# Gallus gallus HMGB3, High mobility group protein B3

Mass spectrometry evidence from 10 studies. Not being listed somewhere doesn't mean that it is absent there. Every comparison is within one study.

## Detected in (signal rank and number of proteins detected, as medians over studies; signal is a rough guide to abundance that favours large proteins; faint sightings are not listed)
- brain [#310 of 6300 (1 study)]
- DT40 cells [#300 of 5100 (2 studies, 170 to 430)]
- midbrain [#350 of 5800 (1 study)]
- bursa of Fabricius (Gallus gallus with Reticuloendotheliosis virus) [#540 of 5600 (1 study)]
- liver [#750 of 5300 (1 study)]
- DF-1 cells (Gallus gallus with Infectious bursal disease virus) [#670 of 2900 (1 study)]
- DF-1 cells [#670 of 2800 (1 study)]
- embryonic fibroblasts [#810 of 2300 (1 study)]
- skeletal muscle [#680 of 1000 (1 study)]

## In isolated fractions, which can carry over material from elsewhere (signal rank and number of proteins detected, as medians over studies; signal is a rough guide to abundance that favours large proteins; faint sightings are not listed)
- DT40 cells, chromatin [#80 of 4200 (1 study)]

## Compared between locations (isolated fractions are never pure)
- Gallus gallus embryo cells; migrasomes (collagen) vs cell body: 1.5× lower (n=3)
- Gallus gallus embryo cells; migrasomes (trypsin) vs cell body: 1.9× lower (n=2)